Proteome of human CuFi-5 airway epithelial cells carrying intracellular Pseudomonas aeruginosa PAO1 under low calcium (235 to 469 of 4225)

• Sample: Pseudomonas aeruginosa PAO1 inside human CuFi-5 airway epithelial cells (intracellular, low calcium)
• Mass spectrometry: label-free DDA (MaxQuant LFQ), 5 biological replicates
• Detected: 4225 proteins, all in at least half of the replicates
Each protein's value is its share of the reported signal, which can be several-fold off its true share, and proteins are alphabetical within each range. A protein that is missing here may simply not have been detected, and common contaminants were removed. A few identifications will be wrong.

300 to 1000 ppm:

| Gene | Protein id | Protein name | Organism |
| --- | --- | --- | --- |
| accA | Q9HXZ2 | Acetyl-coenzyme A carboxylase carboxyl transferase subunit alpha | Pseudomonas aeruginosa |
| accD | Q9HZA7 | Acetyl-coenzyme A carboxylase carboxyl transferase subunit beta | Pseudomonas aeruginosa |
| acpP1 | O54439 | Acyl carrier protein 1 | Pseudomonas aeruginosa |
| acsA1 | Q9I558 | Acetyl-coenzyme A synthetase 1 | Pseudomonas aeruginosa |
| ACSL3 | O95573 | Fatty acid CoA ligase Acsl3 | Homo sapiens |
| adk | Q9HXV4 | Adenylate kinase | Pseudomonas aeruginosa |
| ALDOA | P04075 | Fructose-bisphosphate aldolase A | Homo sapiens |
| ansB | Q9I407 | Glutaminase-asparaginase | Pseudomonas aeruginosa |
| argG | Q9HY84 | Argininosuccinate synthase | Pseudomonas aeruginosa |
| aruC | O30508 | Succinylornithine transaminase/acetylornithine aminotransferase | Pseudomonas aeruginosa |
| aspS | Q51422 | Aspartate--tRNA(Asp/Asn) ligase | Pseudomonas aeruginosa |
| ATP1A1 | P05023 | Sodium/potassium-transporting ATPase subunit alpha-1 | Homo sapiens |
| ATP2A2 | P16615 | Sarcoplasmic/endoplasmic reticulum calcium ATPase 2 | Homo sapiens |
| ATP5MG | O75964 | ATP synthase F(0) complex subunit g, mitochondrial | Homo sapiens |
| ATP5PO | P48047 | ATP synthase peripheral stalk subunit OSCP, mitochondrial | Homo sapiens |
| atpB | Q9HT14 | ATP synthase subunit a | Pseudomonas aeruginosa |
| B2M | P61769 | Beta-2-microglobulin | Homo sapiens |
| bamB | Q9HXJ7 | Outer membrane protein assembly factor BamB | Pseudomonas aeruginosa |
| BCAP31 | P51572 | B-cell receptor-associated protein 31 | Homo sapiens |
| bcp | Q9I4W5 | thioredoxin-dependent peroxiredoxin | Pseudomonas aeruginosa |
| bfrB | Q9HY79 | Bacterioferritin BfrB | Pseudomonas aeruginosa |
| braC | P21175 | Leucine-, isoleucine-, valine-, threonine-, and alanine-binding protein | Pseudomonas aeruginosa |
| BSG | P35613 | Basigin | Homo sapiens |
| C1QBP | Q07021 | Complement component 1 Q subcomponent-binding protein, mitochondrial | Homo sapiens |
| carA | P38098 | Carbamoyl phosphate synthase small chain | Pseudomonas aeruginosa |
| carB | P38100 | Carbamoyl phosphate synthase large chain | Pseudomonas aeruginosa |
| CAVIN1 | Q6NZI2 | Caveolae-associated protein 1 | Homo sapiens |
| ccoO2 | Q9I3G1 | Cytochrome c oxidase, cbb3-type, CcoO subunit | Pseudomonas aeruginosa |
| CD44 | P16070 | CD44 antigen | Homo sapiens |
| CD63 | P08962 | CD63 antigen | Homo sapiens |
| CFL1 | P23528 | Cofilin-1 | Homo sapiens |
| CKAP4 | Q07065 | Cytoskeleton-associated protein 4 | Homo sapiens |
| CLTC | Q00610 | Clathrin heavy chain 1 | Homo sapiens |
| COX4I1 | P13073 | Cytochrome c oxidase subunit 4 isoform 1, mitochondrial | Homo sapiens |
| CS | O75390 | Citrate synthase, mitochondrial | Homo sapiens |
| CTSB | P07858 | Cathepsin B | Homo sapiens |
| CTSD | P07339 | Cathepsin D | Homo sapiens |
| dacC | G3XD74 | serine-type D-Ala-D-Ala carboxypeptidase | Pseudomonas aeruginosa |
| dapA | Q9I4W3 | 4-hydroxy-tetrahydrodipicolinate synthase | Pseudomonas aeruginosa |
| dapB | P38103 | 4-hydroxy-tetrahydrodipicolinate reductase | Pseudomonas aeruginosa |
| dapD | G3XD76 | 2,3,4,5-tetrahydropyridine-2,6-dicarboxylate N-succinyltransferase | Pseudomonas aeruginosa |
| DDOST | P39656 | Dolichyl-diphosphooligosaccharide--protein glycosyltransferase 48 kDa subunit | Homo sapiens |
| DDX5 | P17844 | Probable ATP-dependent RNA helicase DDX5 | Homo sapiens |
| dksA | G3XD14 | RNA polymerase-binding transcription factor DksA | Pseudomonas aeruginosa |
| dnaN | Q9I7C4 | Beta sliding clamp | Pseudomonas aeruginosa |
| EBP | Q15125 | 3-beta-hydroxysteroid-Delta(8),Delta(7)-isomerase | Homo sapiens |
| ERH | P84090 | Enhancer of rudimentary homolog | Homo sapiens |
| ERP29 | P30040 | Endoplasmic reticulum resident protein 29 | Homo sapiens |
| fabA | O33877 | 3-hydroxydecanoyl-[acyl-carrier-protein] dehydratase | Pseudomonas aeruginosa |
| fabD | G3XCZ6 | Malonyl CoA-acyl carrier protein transacylase | Pseudomonas aeruginosa |
| fabF1 | G3XDA2 | 3-oxoacyl-[acyl-carrier-protein] synthase 2 | Pseudomonas aeruginosa |
| fabV | Q9HZP8 | Enoyl-[acyl-carrier-protein] reductase [NADH] | Pseudomonas aeruginosa |
| fabZ | Q9HXY7 | 3-hydroxyacyl-[acyl-carrier-protein] dehydratase FabZ | Pseudomonas aeruginosa |
| FDFT1 | P37268 | Squalene synthase | Homo sapiens |
| FLNB | O75369 | Filamin-B | Homo sapiens |
| FN1 | P02751 | Fibronectin | Homo sapiens |
| fpr | Q9HYK7 | Ferredoxin--NADP reductase | Pseudomonas aeruginosa |
| fur | Q03456 | Ferric uptake regulation protein | Pseudomonas aeruginosa |
| GANAB | Q14697 | Neutral alpha-glucosidase AB | Homo sapiens |
| gatA | Q9HVT8 | Glutamyl-tRNA(Gln) amidotransferase subunit A | Pseudomonas aeruginosa |
| gdhB | Q9HZE0 | NAD-specific glutamate dehydrogenase | Pseudomonas aeruginosa |
| gltA | P14165 | Citrate synthase | Pseudomonas aeruginosa |
| GNAI2 | P04899 | Guanine nucleotide-binding protein G(i) subunit alpha-2 | Homo sapiens |
| GNB1 | P62873 | Guanine nucleotide-binding protein G(I)/G(S)/G(T) subunit beta-1 | Homo sapiens |
| GOT2 | P00505 | Aspartate aminotransferase, mitochondrial | Homo sapiens |
| greA | Q9HV46 | Transcription elongation factor GreA | Pseudomonas aeruginosa |
| guaA | Q9HXM6 | GMP synthase [glutamine-hydrolyzing] | Pseudomonas aeruginosa |
| gyrA | P48372 | DNA gyrase subunit A | Pseudomonas aeruginosa |
| H1-2 | P16403 | Histone H1.2 | Homo sapiens |
| H3-7 | Q5TEC6 | Histone H3-7 | Homo sapiens |
| HADHA | P40939 | Trifunctional enzyme subunit alpha, mitochondrial | Homo sapiens |
| hcp1 | Q9I747 | Protein hcp1 | Pseudomonas aeruginosa |
| hemB | Q59643 | Delta-aminolevulinic acid dehydratase | Pseudomonas aeruginosa |
| hemL | P48247 | Glutamate-1-semialdehyde 2,1-aminomutase | Pseudomonas aeruginosa |
| hflC | Q9HUM3 | Protein HflC | Pseudomonas aeruginosa |
| HMGA1 | P17096 | High mobility group protein HMG-I/HMG-Y | Homo sapiens |
| HMGB1 | P09429 | High mobility group protein B1 | Homo sapiens |
| HNRNPA3 | P51991 | Heterogeneous nuclear ribonucleoprotein A3 | Homo sapiens |
| HNRNPAB | Q99729 | Heterogeneous nuclear ribonucleoprotein A/B | Homo sapiens |
| HNRNPD | Q14103 | Heterogeneous nuclear ribonucleoprotein D0 | Homo sapiens |
| HNRNPH1 | P31943 | Heterogeneous nuclear ribonucleoprotein H | Homo sapiens |
| HNRNPK | P61978 | Heterogeneous nuclear ribonucleoprotein K | Homo sapiens |
| HNRNPL | P14866 | Heterogeneous nuclear ribonucleoprotein L | Homo sapiens |
| hslU | Q9HUC5 | ATP-dependent protease ATPase subunit HslU | Pseudomonas aeruginosa |
| HSP90AA1 | P07900 | Heat shock protein HSP 90-alpha | Homo sapiens |
| HYOU1 | Q9Y4L1 | Hypoxia up-regulated protein 1 | Homo sapiens |
| IFITM3 | Q01628 | Interferon-induced transmembrane protein 3 | Homo sapiens |
| ilvE | O86428 | Branched-chain-amino-acid aminotransferase | Pseudomonas aeruginosa |
| IMPDH2 | P12268 | Inosine-5'-monophosphate dehydrogenase 2 | Homo sapiens |
| infA | P65116 | Translation initiation factor IF-1 | Pseudomonas aeruginosa |
| iscS | Q9HXI8 | Cysteine desulfurase IscS | Pseudomonas aeruginosa |
| ITGB1 | P05556 | Integrin beta-1 | Homo sapiens |
| KPNB1 | Q14974 | Importin subunit beta-1 | Homo sapiens |
| LAMA3 | A0A0A6YYF2 | HCG1811249, isoform CRA_e | Homo sapiens |
| LAMB3 | Q13751 | Laminin subunit beta-3 | Homo sapiens |
| LAMC2 | Q13753 | Laminin subunit gamma-2 | Homo sapiens |
| LAMP1 | P11279 | Lysosome-associated membrane glycoprotein 1 | Homo sapiens |
| LDHB | P07195 | L-lactate dehydrogenase B chain | Homo sapiens |
| LMNB1 | P20700 | Lamin-B1 | Homo sapiens |
| lptE | Q9HX32 | LPS-assembly lipoprotein LptE | Pseudomonas aeruginosa |
| LRRC59 | Q96AG4 | Leucine-rich repeat-containing protein 59 | Homo sapiens |
| lysC | O69077 | Aspartokinase | Pseudomonas aeruginosa |
| lysS | Q9HXU0 | Lysine--tRNA ligase | Pseudomonas aeruginosa |
| MATR3 | P43243 | Matrin-3 | Homo sapiens |
| mexA | P52477 | Multidrug resistance protein MexA | Pseudomonas aeruginosa |
| minD | Q9HYZ6 | Septum site-determining protein MinD | Pseudomonas aeruginosa |
| mreB | Q9HVU0 | Cell shape-determining protein MreB | Pseudomonas aeruginosa |
| MT-CO2 | P00403 | Cytochrome c oxidase subunit 2 | Homo sapiens |
| murA | Q9HVW7 | UDP-N-acetylglucosamine 1-carboxyvinyltransferase | Pseudomonas aeruginosa |
| MYL12A/MYL12B/MYL9 | P19105 | Myosin regulatory light chain 12A | Homo sapiens |
| NCL | P19338 | Nucleolin | Homo sapiens |
| NDUFAF2 | Q8N183 | NADH dehydrogenase [ubiquinone] 1 alpha subcomplex assembly factor 2 | Homo sapiens |
| NME2 | P22392 | Nucleoside diphosphate kinase B | Homo sapiens |
| NONO | Q15233 | Non-POU domain-containing octamer-binding protein | Homo sapiens |
| NPC2 | P61916 | NPC intracellular cholesterol transporter 2 | Homo sapiens |
| nrdB | Q9I4I2 | Ribonucleoside-diphosphate reductase subunit beta | Pseudomonas aeruginosa |
| NUMA1 | Q14980 | Nuclear mitotic apparatus protein 1 | Homo sapiens |
| NUP205 | Q92621 | Nuclear pore complex protein Nup205 | Homo sapiens |
| nusA | Q9HV54 | Transcription termination/antitermination protein NusA | Pseudomonas aeruginosa |
| opgG | Q9HUA5 | Glucans biosynthesis protein G | Pseudomonas aeruginosa |
| oprC | G3XD89 | Copper transport outer membrane porin OprC | Pseudomonas aeruginosa |
| oprH | G3XD11 | PhoP/Q and low Mg2+ inducible outer membrane protein H1 | Pseudomonas aeruginosa |
| PA0045 | Q9I787 | Curli production assembly/transport component CsgG | Pseudomonas aeruginosa |
| PA0856 | Q9I585 | DUF2059 domain-containing protein | Pseudomonas aeruginosa |
| PA0962 | Q9I4Z7 | Probable dna-binding stress protein | Pseudomonas aeruginosa |
| PA1830 | Q9I2R5 | SCP2 domain-containing protein | Pseudomonas aeruginosa |
| PA3190 | Q9HZ48 | Probable sugar-binding periplasmic protein | Pseudomonas aeruginosa |
| PA4333 | Q9HW68 | Fumarate hydratase class I | Pseudomonas aeruginosa |
| PA4395 | Q9HW11 | Cyclic di-GMP-binding protein PA4395 | Pseudomonas aeruginosa |
| PA4463 | Q9HVV5 | Ribosome hibernation promoting factor | Pseudomonas aeruginosa |
| PA4639 | Q9HVF2 | Lipoprotein | Pseudomonas aeruginosa |
| PA5005 | Q9HUG0 | Probable carbamoyl transferase | Pseudomonas aeruginosa |
| PA5178 | Q9HU11 | Potassium binding protein Kbp | Pseudomonas aeruginosa |
| PA5201 | Q9HTY8 | S1 motif domain-containing protein | Pseudomonas aeruginosa |
| PDIA4 | P13667 | Protein disulfide-isomerase A4 | Homo sapiens |
| pepA | O68822 | Cytosol aminopeptidase | Pseudomonas aeruginosa |
| PFN1 | P07737 | Profilin-1 | Homo sapiens |
| PGAM1 | P18669 | Phosphoglycerate mutase 1 | Homo sapiens |
| PGK1 | P00558 | Phosphoglycerate kinase 1 | Homo sapiens |
| PHB1 | P35232 | Prohibitin 1 | Homo sapiens |
| pheT | Q9I0A4 | Phenylalanine--tRNA ligase beta subunit | Pseudomonas aeruginosa |
| pilQ | P34750 | Fimbrial assembly protein PilQ | Pseudomonas aeruginosa |
| PLOD2 | E7ETU9 | Procollagen-lysine,2-oxoglutarate 5-dioxygenase 2 | Homo sapiens |
| PPIA | P62937 | Peptidyl-prolyl cis-trans isomerase A | Homo sapiens |
| ppiB | Q9I2U9 | Peptidyl-prolyl cis-trans isomerase | Pseudomonas aeruginosa |
| ppsA | Q9I2W9 | Phosphoenolpyruvate synthase | Pseudomonas aeruginosa |
| PRDX3 | P30048 | Thioredoxin-dependent peroxide reductase, mitochondrial | Homo sapiens |
| PRKCSH | P14314 | Glucosidase 2 subunit beta | Homo sapiens |
| proS | Q9I502 | Proline--tRNA ligase | Pseudomonas aeruginosa |
| prs | Q9HVC5 | Ribose-phosphate pyrophosphokinase | Pseudomonas aeruginosa |
| purA | Q9HUM6 | Adenylosuccinate synthetase | Pseudomonas aeruginosa |
| purC | Q9I4W0 | Phosphoribosylaminoimidazole-succinocarboxamide synthase | Pseudomonas aeruginosa |
| purM | Q9I513 | Phosphoribosylformylglycinamidine cyclo-ligase | Pseudomonas aeruginosa |
| putA | Q9I5F6 | Bifunctional protein PutA | Pseudomonas aeruginosa |
| pvdA | Q51548 | L-ornithine N(5)-monooxygenase | Pseudomonas aeruginosa |
| pykA | Q9HW72 | Pyruvate kinase | Pseudomonas aeruginosa |
| pyrG | Q9HXZ4 | CTP synthase | Pseudomonas aeruginosa |
| RAB11B | Q15907 | Ras-related protein Rab-11B | Homo sapiens |
| RAB3D | O95716 | Ras-related protein Rab-3D | Homo sapiens |
| RAB7A | P51149 | Ras-related protein Rab-7a | Homo sapiens |
| RAC1 | P63000 | Ras-related C3 botulinum toxin substrate 1 | Homo sapiens |
| RAN | P62826 | GTP-binding nuclear protein Ran | Homo sapiens |
| RBMX | P38159 | RNA-binding motif protein, X chromosome | Homo sapiens |
| rdgC | Q9HYX7 | Recombination-associated protein RdgC | Pseudomonas aeruginosa |
| recA | P08280 | Protein RecA | Pseudomonas aeruginosa |
| REEP5 | Q00765 | Receptor expression-enhancing protein 5 | Homo sapiens |
| rho | Q9HTV1 | Transcription termination factor Rho | Pseudomonas aeruginosa |
| ribH | Q9HWX5 | 6,7-dimethyl-8-ribityllumazine synthase | Pseudomonas aeruginosa |
| RPL11 | P62913 | Large ribosomal subunit protein uL5 | Homo sapiens |
| RPL12 | P30050 | Large ribosomal subunit protein uL11 | Homo sapiens |
| RPL13 | P26373 | Large ribosomal subunit protein eL13 | Homo sapiens |
| RPL14 | P50914 | Large ribosomal subunit protein eL14 | Homo sapiens |
| RPL18 | Q07020 | Large ribosomal subunit protein eL18 | Homo sapiens |
| RPL19 | P84098 | Large ribosomal subunit protein eL19 | Homo sapiens |
| RPL21 | P46778 | Large ribosomal subunit protein eL21 | Homo sapiens |
| RPL22 | P35268 | Large ribosomal subunit protein eL22 | Homo sapiens |
| RPL27 | P61353 | Large ribosomal subunit protein eL27 | Homo sapiens |
| RPL27A | P46776 | Large ribosomal subunit protein uL15 | Homo sapiens |
| RPL30 | P62888 | Large ribosomal subunit protein eL30 | Homo sapiens |
| RPL4 | P36578 | Large ribosomal subunit protein uL4 | Homo sapiens |
| RPL6 | Q02878 | Large ribosomal subunit protein eL6 | Homo sapiens |
| RPL7 | P18124 | Large ribosomal subunit protein uL30 | Homo sapiens |
| RPL7A | P62424 | Large ribosomal subunit protein eL8 | Homo sapiens |
| RPL8 | P62917 | Large ribosomal subunit protein uL2 | Homo sapiens |
| RPLP0/RPLP0P6 | P05388 | Large ribosomal subunit protein uL10 | Homo sapiens |
| RPN1 | P04843 | Dolichyl-diphosphooligosaccharide--protein glycosyltransferase subunit 1 | Homo sapiens |
| RPN2 | P04844 | Dolichyl-diphosphooligosaccharide--protein glycosyltransferase subunit 2 | Homo sapiens |
| rpoD | P26480 | RNA polymerase sigma factor RpoD | Pseudomonas aeruginosa |
| rpoZ | Q9HTM1 | DNA-directed RNA polymerase subunit omega | Pseudomonas aeruginosa |
| RPS11 | P62280 | Small ribosomal subunit protein uS17 | Homo sapiens |
| RPS14 | P62263 | Small ribosomal subunit protein uS11 | Homo sapiens |
| RPS15A | P62244 | Small ribosomal subunit protein uS8 | Homo sapiens |
| RPS16 | P62249 | Small ribosomal subunit protein uS9 | Homo sapiens |
| RPS2 | P15880 | Small ribosomal subunit protein uS5 | Homo sapiens |
| RPS20 | P60866 | Small ribosomal subunit protein uS10 | Homo sapiens |
| RPS27 | P42677 | Small ribosomal subunit protein eS27 | Homo sapiens |
| RPS3 | P23396 | Small ribosomal subunit protein uS3 | Homo sapiens |
| RPS3A | P61247 | Small ribosomal subunit protein eS1 | Homo sapiens |
| RPS4X | P62701 | Small ribosomal subunit protein eS4, X isoform | Homo sapiens |
| RPS7 | P62081 | Small ribosomal subunit protein eS7 | Homo sapiens |
| RPSA/RPSA2 | P08865 | Small ribosomal subunit protein uS2 | Homo sapiens |
| RTN4 | Q9NQC3 | Reticulon-4 | Homo sapiens |
| S100A2 | P29034 | Protein S100-A2 | Homo sapiens |
| SEC61A1 | P61619 | Protein transport protein Sec61 subunit alpha isoform 1 | Homo sapiens |
| SEC61B | P60468 | Protein transport protein Sec61 subunit beta | Homo sapiens |
| secG | Q9HV52 | Protein-export membrane protein SecG | Pseudomonas aeruginosa |
| secY | Q9HWF5 | Protein translocase subunit SecY | Pseudomonas aeruginosa |
| serA | Q9I6H5 | D-3-phosphoglycerate dehydrogenase | Pseudomonas aeruginosa |
| SFPQ | P23246 | Splicing factor, proline- and glutamine-rich | Homo sapiens |
| SLC16A3 | O15427 | Monocarboxylate transporter 4 | Homo sapiens |
| SLC25A5 | P05141 | ADP/ATP translocase 2 | Homo sapiens |
| SLC7A5 | Q01650 | Large neutral amino acids transporter small subunit 1 | Homo sapiens |
| SOD2 | P04179 | Superoxide dismutase [Mn], mitochondrial | Homo sapiens |
| SQOR | Q9Y6N5 | Sulfide:quinone oxidoreductase, mitochondrial | Homo sapiens |
| SRSF3 | P84103 | Serine/arginine-rich splicing factor 3 | Homo sapiens |
| SRSF6 | Q13247 | Serine/arginine-rich splicing factor 6 | Homo sapiens |
| SSBP1 | Q04837 | Single-stranded DNA-binding protein, mitochondrial | Homo sapiens |
| STOM | P27105 | Stomatin | Homo sapiens |
| THBS1 | P07996 | Thrombospondin-1 | Homo sapiens |
| tktA | Q9I5Y8 | Transketolase | Pseudomonas aeruginosa |
| tlpQ | Q9I0I4 | Methyl-accepting chemotaxis protein TlpQ | Pseudomonas aeruginosa |
| TMED10 | P49755 | Transmembrane emp24 domain-containing protein 10 | Homo sapiens |
| TMED9 | Q9BVK6 | Transmembrane emp24 domain-containing protein 9 | Homo sapiens |
| TPI1 | P60174 | Triosephosphate isomerase | Homo sapiens |
| tpx | P57668 | Thiol peroxidase | Pseudomonas aeruginosa |
| TUBA1A/TUBA3D/TUBA3C/… | Q71U36 | Tubulin alpha-1A chain | Homo sapiens |
| TUFM | P49411 | Elongation factor Tu, mitochondrial | Homo sapiens |
| typA | Q9HU67 | Large ribosomal subunit assembly factor BipA | Pseudomonas aeruginosa |
| UCHL1 | P09936 | Ubiquitin carboxyl-terminal hydrolase isozyme L1 | Homo sapiens |
| vfr | P55222 | cAMP-activated global transcriptional regulator Vfr | Pseudomonas aeruginosa |
| wbpA | G3XD94 | UDP-N-acetyl-D-glucosamine 6-dehydrogenase | Pseudomonas aeruginosa |
| wbpB | G3XD23 | UDP-N-acetyl-2-amino-2-deoxy-D-glucuronate oxidase | Pseudomonas aeruginosa |
| ychF | Q9HVC2 | Ribosome-binding ATPase YchF | Pseudomonas aeruginosa |
| YWHAB | P31946 | 14-3-3 protein beta/alpha | Homo sapiens |
| YWHAZ | P63104 | 14-3-3 protein zeta/delta | Homo sapiens |